# CSRP1 (Cysteine and glycine-rich protein 1), Felis catus

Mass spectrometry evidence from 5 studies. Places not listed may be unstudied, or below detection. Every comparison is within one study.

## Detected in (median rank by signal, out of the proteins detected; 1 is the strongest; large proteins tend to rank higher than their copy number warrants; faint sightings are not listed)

  renal cortex | rank 360 of 2600 (1 study)
  renal medulla | rank 350 of 2400 (1 study)
  connective tissue | rank 450 of 1800 (1 study)
  blood serum | rank 580 of 1600 (1 study)
  brain | rank 660 of 1300 (1 study)
  oocytes | rank 1400 of 3200 (1 study)